GLYMA_13G189500 (Cysteine proteinase inhibitor), Glycine max

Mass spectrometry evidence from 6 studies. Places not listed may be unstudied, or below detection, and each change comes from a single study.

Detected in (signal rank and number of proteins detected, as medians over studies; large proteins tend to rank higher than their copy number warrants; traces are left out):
- tofu	#83 of 1300 (1 study)
- alternative protein food	#160 of 4300 (1 study)
- tempeh (microbial community with Glycine max)	#89 of 1100 (1 study)
- radicle	#220 of 3100 (1 study)
- root	#300 of 5500 (1 study)
- miso (microbial community with Glycine max)	#200 of 1200 (1 study)
- leaf	#1500 of 4500 (2 studies, 830 to 2100)

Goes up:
- roots including hypocotyl of 4-day-old soybean seedlings, cultivar Enrei | flooding (2 days) vs non-flooded, in wild type | 1.8-fold (n=3)
- roots including hypocotyl of 4-day-old soybean seedlings, flooding-tolerant mutant line | flooding (2 days) vs non-flooded, in mutant line | 1.9-fold (n=3)